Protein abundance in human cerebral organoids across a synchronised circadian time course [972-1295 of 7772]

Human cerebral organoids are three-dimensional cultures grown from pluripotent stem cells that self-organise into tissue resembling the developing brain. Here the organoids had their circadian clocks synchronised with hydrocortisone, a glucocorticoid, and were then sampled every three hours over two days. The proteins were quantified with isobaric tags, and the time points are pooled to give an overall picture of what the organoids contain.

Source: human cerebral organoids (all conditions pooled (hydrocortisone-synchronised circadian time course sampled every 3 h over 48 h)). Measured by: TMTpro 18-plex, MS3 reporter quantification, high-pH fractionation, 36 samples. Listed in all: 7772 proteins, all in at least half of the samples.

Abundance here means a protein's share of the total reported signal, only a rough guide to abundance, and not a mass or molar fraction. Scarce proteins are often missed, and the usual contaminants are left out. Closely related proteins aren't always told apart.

| symbol | protein | share (%) |
| --- | --- | --- |
| GPX4 | Phospholipid hydroperoxide glutathione peroxidase GPX4 | 0.024 |
| PIP4K2B | Phosphatidylinositol 5-phosphate 4-kinase type-2 beta | 0.024 |
| NASP | Nuclear autoantigenic sperm protein | 0.024 |
| STAT1 | Signal transducer and activator of transcription 1-alpha/beta | 0.024 |
| SH3GLB2 | Endophilin-B2 | 0.024 |
| GSK3B | Glycogen synthase kinase-3 beta | 0.024 |
| TIPRL | TIP41-like protein | 0.024 |
| NAMPT | Nicotinamide phosphoribosyltransferase | 0.024 |
| STX12 | Syntaxin-12 | 0.024 |
| SAFB | Scaffold attachment factor B1 | 0.024 |
| TTLL12 | Tubulin--tyrosine ligase-like protein 12 | 0.024 |
| PFDN5 | Prefoldin subunit 5 | 0.024 |
| NRAS | GTPase NRas | 0.024 |
| OGDH | 2-oxoglutarate dehydrogenase complex component E1 | 0.024 |
| NUP155 | Nuclear pore complex protein Nup155 | 0.024 |
| EIF2A | Eukaryotic translation initiation factor 2A | 0.024 |
| CRYZ | Quinone oxidoreductase | 0.024 |
| KIF2A | Kinesin-like protein KIF2A | 0.024 |
| HK2 | Hexokinase-2 | 0.024 |
| XPO7 | Exportin-7 | 0.024 |
| NAPG | Gamma-soluble NSF attachment protein | 0.024 |
| SUCLG2 | Succinate--CoA ligase [GDP-forming] subunit beta, mitochondrial | 0.024 |
| MARS1 | Methionine--tRNA ligase, cytoplasmic | 0.024 |
| SRSF6 | Serine/arginine-rich splicing factor 6 | 0.023 |
| PRKAR2B | cAMP-dependent protein kinase type II-beta regulatory subunit | 0.023 |
| DBNL | Drebrin-like protein | 0.023 |
| PURB | Transcriptional regulator protein Pur-beta | 0.023 |
| NSDHL | Sterol-4-alpha-carboxylate 3-dehydrogenase, decarboxylating | 0.023 |
| SNRPD2 | Small nuclear ribonucleoprotein Sm D2 | 0.023 |
| TNC | Tenascin | 0.023 |
| NUDT5 | ADP-sugar pyrophosphatase | 0.023 |
| FKBP8 | Peptidyl-prolyl cis-trans isomerase FKBP8 | 0.023 |
| EML4 | Echinoderm microtubule-associated protein-like 4 | 0.023 |
| CLASP2 | CLIP-associating protein 2 | 0.023 |
| RAB3GAP2 | Rab3 GTPase-activating protein non-catalytic subunit | 0.023 |
| UBQLN2 | Ubiquilin-2 | 0.023 |
| SRSF9 | Serine/arginine-rich splicing factor 9 | 0.023 |
| SORD | Sorbitol dehydrogenase | 0.023 |
| MCM2 | DNA replication licensing factor MCM2 | 0.023 |
| FAM162A | Protein FAM162A | 0.023 |
| RAB5B | Ras-related protein Rab-5B | 0.023 |
| NOVA1 | RNA-binding protein Nova-1 | 0.023 |
| RBM10 | RNA-binding protein 10 | 0.023 |
| DTYMK | Thymidylate kinase | 0.023 |
| SEC24B | Protein transport protein Sec24B | 0.023 |
| XPOT | Exportin-T | 0.023 |
| THYN1 | Thymocyte nuclear protein 1 | 0.023 |
| NAE1 | NEDD8-activating enzyme E1 regulatory subunit | 0.023 |
| SACM1L | Phosphatidylinositol-3-phosphatase SAC1 | 0.023 |
| MRPL12 | Large ribosomal subunit protein bL12m | 0.023 |
| HMGCS1 | Hydroxymethylglutaryl-CoA synthase, cytoplasmic | 0.023 |
| NAXD | ATP-dependent (S)-NAD(P)H-hydrate dehydratase | 0.023 |
| DNAJB1 | DnaJ homolog subfamily B member 1 | 0.023 |
| TXNL1 | Thioredoxin-like protein 1 | 0.023 |
| COPS6 | COP9 signalosome complex subunit 6 | 0.023 |
| BAG6 | Large proline-rich protein BAG6 | 0.023 |
| MAP1S | Microtubule-associated protein 1S | 0.023 |
| PTK7 | Inactive tyrosine-protein kinase 7 | 0.023 |
| RPS13 | Small ribosomal subunit protein uS15 | 0.023 |
| BLVRB | Flavin reductase (NADPH) | 0.023 |
| EEA1 | Early endosome antigen 1 | 0.023 |
| NDUFV2 | NADH dehydrogenase [ubiquinone] flavoprotein 2, mitochondrial | 0.023 |
| COTL1 | Coactosin-like protein | 0.023 |
| DAZAP1 | DAZ-associated protein 1 | 0.023 |
| RANBP1 | Ran-specific GTPase-activating protein | 0.023 |
| PSMB5 | Proteasome subunit beta type-5 | 0.023 |
| EIF5B | Eukaryotic translation initiation factor 5B | 0.023 |
| COX4I1 | Cytochrome c oxidase subunit 4 isoform 1, mitochondrial | 0.023 |
| AFG3L2 | Mitochondrial inner membrane m-AAA protease component AFG3L2 | 0.023 |
| PRKAG1 | 5'-AMP-activated protein kinase subunit gamma-1 | 0.023 |
| GCN1 | Stalled ribosome sensor GCN1 | 0.023 |
| ELAVL4 | ELAV-like protein 4 | 0.023 |
| TBCA | Tubulin-specific chaperone A | 0.023 |
| POR | NADPH--cytochrome P450 reductase | 0.023 |
| NUP98 | Nuclear pore complex protein Nup98-Nup96 | 0.023 |
| SRP14 | Signal recognition particle 14 kDa protein | 0.023 |
| PYGL | Glycogen phosphorylase, liver form | 0.023 |
| PXDN | Peroxidasin homolog | 0.023 |
| SPTBN2 | Spectrin beta chain, non-erythrocytic 2 | 0.022 |
| MAPT | Microtubule-associated protein tau | 0.022 |
| LRRC40 | Leucine-rich repeat-containing protein 40 | 0.022 |
| DLAT | Dihydrolipoyllysine-residue acetyltransferase component of pyruvate dehydrogenase complex, mitochondrial | 0.022 |
| VCAN | Versican core protein | 0.022 |
| CALM3/CALM2/CALM1 | Calmodulin-3 | 0.022 |
| PSMB6 | Proteasome subunit beta type-6 | 0.022 |
| GNG2 | Guanine nucleotide-binding protein G(I)/G(S)/G(O) subunit gamma-2 | 0.022 |
| RBM25 | RNA-binding protein 25 | 0.022 |
| CYRIB | CYFIP-related Rac1 interactor B | 0.022 |
| PLEC | Plectin | 0.022 |
| BZW1 | eIF5-mimic protein 2 | 0.022 |
| STT3A | Dolichyl-diphosphooligosaccharide--protein glycosyltransferase subunit STT3A | 0.022 |
| ARPC5 | Actin-related protein 2/3 complex subunit 5 | 0.022 |
| PLOD2 | Procollagen-lysine,2-oxoglutarate 5-dioxygenase 2 | 0.022 |
| APOE | Apolipoprotein E | 0.022 |
| EPHX1 | Epoxide hydrolase 1 | 0.022 |
| HRAS | GTPase HRas | 0.022 |
| PSMD7 | 26S proteasome non-ATPase regulatory subunit 7 | 0.022 |
| PSMB2 | Proteasome subunit beta type-2 | 0.022 |
| VAPA | Vesicle-associated membrane protein-associated protein A | 0.022 |
| PURA | Transcriptional activator protein Pur-alpha | 0.022 |
| IGF2R | Cation-independent mannose-6-phosphate receptor | 0.022 |
| FN3K | Fructosamine-3-kinase | 0.022 |
| ESYT1 | Extended synaptotagmin-1 | 0.022 |
| MLEC | Malectin | 0.022 |
| FNBP1L | Formin-binding protein 1-like | 0.022 |
| U2SURP | U2 snRNP-associated SURP motif-containing protein | 0.022 |
| RPS10 | Small ribosomal subunit protein eS10 | 0.022 |
| ENAH | Protein enabled homolog | 0.022 |
| EFHD2 | EF-hand domain-containing protein D2 | 0.022 |
| EIF1AX/EIF1AY | Eukaryotic translation initiation factor 1A, X-chromosomal | 0.022 |
| SRPRB | Signal recognition particle receptor subunit beta | 0.022 |
| NSFL1C | NSFL1 cofactor p47 | 0.022 |
| HARS1 | Histidine--tRNA ligase, cytoplasmic | 0.022 |
| GAA | Lysosomal alpha-glucosidase | 0.022 |
| LSAMP | Limbic system-associated membrane protein | 0.022 |
| ABCF1 | ATP-binding cassette sub-family F member 1 | 0.022 |
| SLC25A12 | Electrogenic aspartate/glutamate antiporter SLC25A12, mitochondrial | 0.022 |
| AK4 | Adenylate kinase 4, mitochondrial | 0.022 |
| CLIP2 | CAP-Gly domain-containing linker protein 2 | 0.022 |
| GLO1 | Lactoylglutathione lyase | 0.022 |
| GPRIN1 | G protein-regulated inducer of neurite outgrowth 1 | 0.022 |
| GPX1 | Glutathione peroxidase 1 | 0.022 |
| SMS | Spermine synthase | 0.022 |
| NUP210 | Nuclear pore membrane glycoprotein 210 | 0.022 |
| MTA1 | Metastasis-associated protein MTA1 | 0.022 |
| FSD1 | Fibronectin type III and SPRY domain-containing protein 1 | 0.022 |
| MCM7 | DNA replication licensing factor MCM7 | 0.022 |
| NDRG1 | Protein NDRG1 | 0.022 |
| MIA3 | Transport and Golgi organization protein 1 homolog | 0.022 |
| TPP2 | Tripeptidyl-peptidase 2 | 0.022 |
| SFXN3 | Sideroflexin-3 | 0.022 |
| TKFC | Triokinase/FMN cyclase | 0.022 |
| TP53BP1 | TP53-binding protein 1 | 0.021 |
| FXR1 | RNA-binding protein FXR1 | 0.021 |
| ANXA1 | Annexin A1 | 0.021 |
| EIF6 | Eukaryotic translation initiation factor 6 | 0.021 |
| MFAP2 | Microfibrillar-associated protein 2 | 0.021 |
| MMUT | Methylmalonyl-CoA mutase, mitochondrial | 0.021 |
| MAN2B1 | Lysosomal alpha-mannosidase | 0.021 |
| LLGL1 | Lethal(2) giant larvae protein homolog 1 | 0.021 |
| LGALS3 | Galectin-3 | 0.021 |
| EIF3I | Eukaryotic translation initiation factor 3 subunit I | 0.021 |
| FLNC | Filamin-C | 0.021 |
| WDR82 | WD repeat-containing protein 82 | 0.021 |
| CMPK1 | UMP-CMP kinase | 0.021 |
| TARS1 | Threonine--tRNA ligase 1, cytoplasmic | 0.021 |
| SSBP1 | Single-stranded DNA-binding protein, mitochondrial | 0.021 |
| LSM8 | U6 snRNA-associated Sm-like protein LSm8 | 0.021 |
| UBE2O | (E3-independent) E2 ubiquitin-conjugating enzyme | 0.021 |
| RPS15 | Small ribosomal subunit protein uS19 | 0.021 |
| PANK4 | 4'-phosphopantetheine phosphatase | 0.021 |
| FN3KRP | Ketosamine-3-kinase | 0.021 |
| RRM1 | Ribonucleoside-diphosphate reductase large subunit | 0.021 |
| PAPSS1 | Bifunctional 3'-phosphoadenosine 5'-phosphosulfate synthase 1 | 0.021 |
| ARHGEF7 | Rho guanine nucleotide exchange factor 7 | 0.021 |
| EIF3M | Eukaryotic translation initiation factor 3 subunit M | 0.021 |
| PTPA | Serine/threonine-protein phosphatase 2A activator | 0.021 |
| EIF2S2 | Eukaryotic translation initiation factor 2 subunit 2 | 0.021 |
| NUP214 | Nuclear pore complex protein Nup214 | 0.021 |
| PSMD14 | 26S proteasome non-ATPase regulatory subunit 14 | 0.021 |
| GMFB | Glia maturation factor beta | 0.021 |
| GFAP | Glial fibrillary acidic protein | 0.021 |
| IGFBP5 | Insulin-like growth factor-binding protein 5 | 0.021 |
| GMDS | GDP-mannose 4,6 dehydratase | 0.021 |
| TBCE | Tubulin-specific chaperone E | 0.021 |
| PDHA1 | Pyruvate dehydrogenase E1 component subunit alpha, somatic form, mitochondrial | 0.021 |
| PSMD8 | 26S proteasome non-ATPase regulatory subunit 8 | 0.021 |
| ACP2 | Lysosomal acid phosphatase | 0.021 |
| CBX1 | Chromobox protein homolog 1 | 0.021 |
| LAMA5 | Laminin subunit alpha-5 | 0.021 |
| CPSF6 | Cleavage and polyadenylation specificity factor subunit 6 | 0.021 |
| CPSF3 | Cleavage and polyadenylation specificity factor subunit 3 | 0.021 |
| NDUFA9 | NADH dehydrogenase [ubiquinone] 1 alpha subcomplex subunit 9, mitochondrial | 0.021 |
| USP10 | Ubiquitin carboxyl-terminal hydrolase 10 | 0.021 |
| SCFD1 | Sec1 family domain-containing protein 1 | 0.021 |
| NDUFV1 | NADH dehydrogenase [ubiquinone] flavoprotein 1, mitochondrial | 0.02 |
| KIF21A | Kinesin-like protein KIF21A | 0.02 |
| FAM120A | Constitutive coactivator of PPAR-gamma-like protein 1 | 0.02 |
| PAFAH1B2 | Platelet-activating factor acetylhydrolase IB subunit alpha2 | 0.02 |
| RBM26 | RNA-binding protein 26 | 0.02 |
| SKIC2 | Superkiller complex protein 2 | 0.02 |
| ATIC | Bifunctional purine biosynthesis protein ATIC | 0.02 |
| PITPNA | Phosphatidylinositol transfer protein alpha isoform | 0.02 |
| PPP3CA | Protein phosphatase 3 catalytic subunit alpha | 0.02 |
| ALDH5A1 | Succinate-semialdehyde dehydrogenase, mitochondrial | 0.02 |
| RAI14 | Ankycorbin | 0.02 |
| EPS15L1 | Epidermal growth factor receptor substrate 15-like 1 | 0.02 |
| PDXP | Chronophin | 0.02 |
| PNN | Pinin | 0.02 |
| NUCB2 | Nucleobindin-2 | 0.02 |
| SELENBP1 | Methanethiol oxidase | 0.02 |
| VAPB | Vesicle-associated membrane protein-associated protein B/C | 0.02 |
| TRA2B | Transformer-2 protein homolog beta | 0.02 |
| WDR37 | WD repeat-containing protein 37 | 0.02 |
| TUBB8/TUBB8B | Tubulin beta-8 chain | 0.02 |
| MAP2K6 | Dual specificity mitogen-activated protein kinase kinase 6 | 0.02 |
| EIF3A | Eukaryotic translation initiation factor 3 subunit A | 0.02 |
| CSNK2A2 | Casein kinase II subunit alpha' | 0.02 |
| STK26 | Serine/threonine-protein kinase 26 | 0.02 |
| ACIN1 | Apoptotic chromatin condensation inducer in the nucleus | 0.02 |
| LIG3 | DNA ligase 3 | 0.02 |
| NAA50 | N-alpha-acetyltransferase 50 | 0.02 |
| SIRT2 | NAD-dependent protein deacetylase sirtuin-2 | 0.02 |
| NUP43 | Nucleoporin Nup43 | 0.02 |
| DMD | Dystrophin | 0.02 |
| RABEP1 | Rab GTPase-binding effector protein 1 | 0.02 |
| CAB39 | Calcium-binding protein 39 | 0.02 |
| BAX | Apoptosis regulator BAX | 0.02 |
| RPS5 | Small ribosomal subunit protein uS7 | 0.02 |
| DCTN4 | Dynactin subunit 4 | 0.02 |
| UBE3A | Ubiquitin-protein ligase E3A | 0.02 |
| PDCD6 | Programmed cell death protein 6 | 0.02 |
| COPE | Coatomer subunit epsilon | 0.02 |
| COPS3 | COP9 signalosome complex subunit 3 | 0.02 |
| POLR2B | DNA-directed RNA polymerase II subunit RPB2 | 0.02 |
| NUP133 | Nuclear pore complex protein Nup133 | 0.02 |
| WDR44 | WD repeat-containing protein 44 | 0.02 |
| GNAQ | Guanine nucleotide-binding protein G(q) subunit alpha | 0.02 |
| TLN2 | Talin-2 | 0.02 |
| SFN | 14-3-3 protein sigma | 0.02 |
| AK3 | GTP:AMP phosphotransferase AK3, mitochondrial | 0.02 |
| VPS4A | Vacuolar protein sorting-associated protein 4A | 0.02 |
| DCX | Neuronal migration protein doublecortin | 0.02 |
| PMPCB | Mitochondrial-processing peptidase subunit beta | 0.02 |
| HNRNPAB | Heterogeneous nuclear ribonucleoprotein A/B | 0.02 |
| SRGAP3 | SLIT-ROBO Rho GTPase-activating protein 3 | 0.02 |
| U2AF1 | Splicing factor U2AF 35 kDa subunit | 0.02 |
| SRSF7 | Serine/arginine-rich splicing factor 7 | 0.019 |
| EPB41L1 | Band 4.1-like protein 1 | 0.019 |
| AMPD2 | AMP deaminase 2 | 0.019 |
| ADD3 | Gamma-adducin | 0.019 |
| EIF3F | Eukaryotic translation initiation factor 3 subunit F | 0.019 |
| SCRN1 | Secernin-1 | 0.019 |
| NDUFA5 | NADH dehydrogenase [ubiquinone] 1 alpha subcomplex subunit 5 | 0.019 |
| RSL1D1 | Ribosomal L1 domain-containing protein 1 | 0.019 |
| VPS35 | Vacuolar protein sorting-associated protein 35 | 0.019 |
| DCPS | m7GpppX diphosphatase | 0.019 |
| COX5A | Cytochrome c oxidase subunit 5A, mitochondrial | 0.019 |
| CKMT1A | Creatine kinase U-type, mitochondrial | 0.019 |
| CHD4 | Chromodomain-helicase-DNA-binding protein 4 | 0.019 |
| SKIC8 | Superkiller complex protein 8 | 0.019 |
| USP47 | Ubiquitin carboxyl-terminal hydrolase 47 | 0.019 |
| ACP1 | Low molecular weight phosphotyrosine protein phosphatase | 0.019 |
| FAHD1 | Oxaloacetate tautomerase FAHD1, mitochondrial | 0.019 |
| CLIC4 | Chloride intracellular channel protein 4 | 0.019 |
| RABGAP1 | Rab GTPase-activating protein 1 | 0.019 |
| GGCT | Gamma-glutamylcyclotransferase | 0.019 |
| ASMTL | Probable bifunctional dTTP/UTP pyrophosphatase/methyltransferase protein | 0.019 |
| SSR4 | Translocon-associated protein subunit delta | 0.019 |
| DHX30 | ATP-dependent RNA helicase DHX30 | 0.019 |
| G3BP1 | Ras GTPase-activating protein-binding protein 1 | 0.019 |
| GSTK1 | Glutathione S-transferase kappa 1 | 0.019 |
| PRKACB | cAMP-dependent protein kinase catalytic subunit beta | 0.019 |
| CTSB | Cathepsin B | 0.019 |
| KIF3A | Kinesin-like protein KIF3A | 0.019 |
| RPL38 | Large ribosomal subunit protein eL38 | 0.019 |
| MAP1A | Microtubule-associated protein 1A | 0.019 |
| PPP6C | Serine/threonine-protein phosphatase 6 catalytic subunit | 0.019 |
| PPP3CB | Serine/threonine-protein phosphatase 2B catalytic subunit beta isoform | 0.019 |
| DCLK2 | Serine/threonine-protein kinase DCLK2 | 0.019 |
| RAB3GAP1 | Rab3 GTPase-activating protein catalytic subunit | 0.019 |
| SUN2 | SUN domain-containing protein 2 | 0.019 |
| GRHPR | Glyoxylate reductase/hydroxypyruvate reductase | 0.019 |
| PSMA5 | Proteasome subunit alpha type-5 | 0.019 |
| EXOC1 | Exocyst complex component 1 | 0.019 |
| RHOB | Rho-related GTP-binding protein RhoB | 0.019 |
| PCBD1 | Pterin-4-alpha-carbinolamine dehydratase | 0.019 |
| SLC25A22 | Mitochondrial glutamate carrier 1 | 0.019 |
| NANS | N-acetylneuraminate-9-phosphate synthase | 0.018 |
| EIF1/EIF1B | Eukaryotic translation initiation factor 1 | 0.018 |
| POLDIP3 | Polymerase delta-interacting protein 3 | 0.018 |
| RBM4 | RNA-binding protein 4 | 0.018 |
| TWF1 | Twinfilin-1 | 0.018 |
| GYG1 | Glycogenin-1 | 0.018 |
| EIF3E | Eukaryotic translation initiation factor 3 subunit E | 0.018 |
| SRSF4 | Serine/arginine-rich splicing factor 4 | 0.018 |
| IGSF3 | Immunoglobulin superfamily member 3 | 0.018 |
| UCHL5 | Ubiquitin carboxyl-terminal hydrolase isozyme L5 | 0.018 |
| PGM3 | Phosphoacetylglucosamine mutase | 0.018 |
| PACSIN2 | Protein kinase C and casein kinase substrate in neurons protein 2 | 0.018 |
| TXNDC12 | Thioredoxin domain-containing protein 12 | 0.018 |
| RPL34 | Large ribosomal subunit protein eL34 | 0.018 |
| ALDH3A2 | Aldehyde dehydrogenase family 3 member A2 | 0.018 |
| ZFR | Zinc finger RNA-binding protein | 0.018 |
| ATP6V1C1 | V-type proton ATPase subunit C 1 | 0.018 |
| SARNP | SAP domain-containing ribonucleoprotein | 0.018 |
| HDAC2 | Histone deacetylase 2 | 0.018 |
| PPP1R7 | Protein phosphatase 1 regulatory subunit 7 | 0.018 |
| NEDD4L | E3 ubiquitin-protein ligase NEDD4-like | 0.018 |
| ACBD3 | Golgi resident protein GCP60 | 0.018 |
| ATAD1 | Outer mitochondrial transmembrane helix translocase | 0.018 |
| CRK | Adapter molecule crk | 0.018 |
| PRPF3 | U4/U6 small nuclear ribonucleoprotein Prp3 | 0.018 |
| PNP | Purine nucleoside phosphorylase | 0.018 |
| BRD3 | Bromodomain-containing protein 3 | 0.018 |
| PPM1B | Protein phosphatase 1B | 0.018 |
| HSD17B12 | Very-long-chain 3-oxoacyl-CoA reductase | 0.018 |
| ADK | Adenosine kinase | 0.018 |
| DCTN3 | Dynactin subunit 3 | 0.018 |
| UBE2L3 | Ubiquitin-conjugating enzyme E2 L3 | 0.018 |
| MPP2 | MAGUK p55 subfamily member 2 | 0.018 |
| USP11 | Ubiquitin carboxyl-terminal hydrolase 11 | 0.018 |
| NLN | Neurolysin, mitochondrial | 0.018 |
| NBEA | Neurobeachin | 0.018 |
| CCAR1 | Cell division cycle and apoptosis regulator protein 1 | 0.018 |
| PC | Pyruvate carboxylase, mitochondrial | 0.018 |
| RPL28 | Large ribosomal subunit protein eL28 | 0.018 |
| CRABP2 | Cellular retinoic acid-binding protein 2 | 0.018 |
| BCAS2 | Pre-mRNA-splicing factor SPF27 | 0.018 |
| EIF2B1 | Translation initiation factor eIF2B subunit alpha | 0.018 |
| NACA | Nascent polypeptide-associated complex subunit alpha, muscle-specific form | 0.018 |
| PCCB | Propionyl-CoA carboxylase beta chain, mitochondrial | 0.018 |
| PPP2CB | Serine/threonine-protein phosphatase 2A catalytic subunit beta isoform | 0.018 |
| PLXNA1 | Plexin-A1 | 0.018 |
| RPL27A | Large ribosomal subunit protein uL15 | 0.018 |
| CUL1 | Cullin-1 | 0.017 |
| MTREX | Exosome RNA helicase MTR4 | 0.017 |
| VAC14 | Protein VAC14 homolog | 0.017 |
| HACD3 | Very-long-chain (3R)-3-hydroxyacyl-CoA dehydratase 3 | 0.017 |
| TSN | Translin | 0.017 |
| PBRM1 | Protein polybromo-1 | 0.017 |
| LRP1 | Prolow-density lipoprotein receptor-related protein 1 | 0.017 |
| ATAT1 | Alpha-tubulin N-acetyltransferase 1 | 0.017 |
| CUL2 | Cullin-2 | 0.017 |